# idh2, Isocitrate dehydrogenase [NAD] subunit 2, mitochondrial, Schizosaccharomyces pombe

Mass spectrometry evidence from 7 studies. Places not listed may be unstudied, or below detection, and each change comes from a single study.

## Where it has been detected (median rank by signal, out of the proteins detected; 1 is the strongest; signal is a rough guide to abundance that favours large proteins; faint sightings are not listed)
- cultured cells: rank 600 of 2400 (4 studies, 450 to 770)

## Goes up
- Schizosaccharomyces pombe whole-cell lysates; phosphate-free medium for 4 h vs before starvation: 1.3x
- Schizosaccharomyces pombe whole-cell lysates; phosphate-free medium for 8 h vs before starvation: 2x
- Schizosaccharomyces pombe whole-cell lysates; phosphate-free medium for 12 h vs before starvation: 2.6x
- Schizosaccharomyces pombe whole-cell lysates; phosphate-free medium for 24 h vs before starvation: 3.8x
- culture medium of Schizosaccharomyces pombe cells grown in defined synthetic medium for 12 h; phosphate starvation for 12 h vs phosphate-replete medium: 2.7x (n=3)

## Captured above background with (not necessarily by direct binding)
- anti-GFP pull-downs from Schizosaccharomyces pombe cells; Epe1-GFP pull-down vs untagged control: 2.5x (n=3)